**Zinc finger protein 26 (ZNF26), Homo sapiens**

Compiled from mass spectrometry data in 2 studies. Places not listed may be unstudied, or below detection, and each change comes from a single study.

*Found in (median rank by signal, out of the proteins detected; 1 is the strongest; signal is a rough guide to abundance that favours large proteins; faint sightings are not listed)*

• T47D cells; #2600 of 4800 (1 study)
• BT-474 cells; #2600 of 4800 (1 study)

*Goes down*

• IFN-γ (48 h) vs no IFN-γ, both with negative control siRNA — human NCI-H1944 lung adenocarcinoma cells — 1.4-fold (n=3)